# VIT_01s0011g00690, UDP-glucose 6-dehydrogenase, Vitis vinifera

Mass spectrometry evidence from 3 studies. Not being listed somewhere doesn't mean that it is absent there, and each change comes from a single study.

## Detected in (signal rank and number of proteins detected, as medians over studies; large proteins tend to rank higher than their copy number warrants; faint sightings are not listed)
- leaf petiole (Vitis vinifera with Grapevine red blotch virus) — no. 360 of 4000 (1 study)
- young leaf (Vitis vinifera with Grapevine red blotch virus) — no. 500 of 2400 (1 study)
- leaf petiole — no. 690 of 3900 (1 study)
- berry skin — no. 400 of 1000 (1 study)
- berry skin (Vitis vinifera with Vitis berlandieri with Vitis riparia) — no. 400 of 1000 (1 study)
- young leaf — no. 620 of 2400 (1 study)
- berry mesocarp — no. 560 of 1400 (1 study)
- leaf (Vitis vinifera with Grapevine red blotch virus) — no. 1300 of 3000 (1 study)
- leaf — no. 1700 of 2900 (1 study)